Title: yqcK – Probable trivalent organoarsenical cleaving enzyme, Bacillus subtilis

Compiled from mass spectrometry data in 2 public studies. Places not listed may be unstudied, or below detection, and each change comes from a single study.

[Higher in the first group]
* cytosolic proteins of Bacillus subtilis 168 trp+ grown in Belitsky minimal medium; 1 mM diamide for 1 h vs untreated control: quantified only in diamide (n=3)

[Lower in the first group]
* pellicle biofilm of Bacillus subtilis NCIB 3610; 20 h vs 8 h of biofilm growth: 3.4× (n=3)
* pellicle biofilm of Bacillus subtilis NCIB 3610; 32 h vs 8 h of biofilm growth: 3.4× (n=3)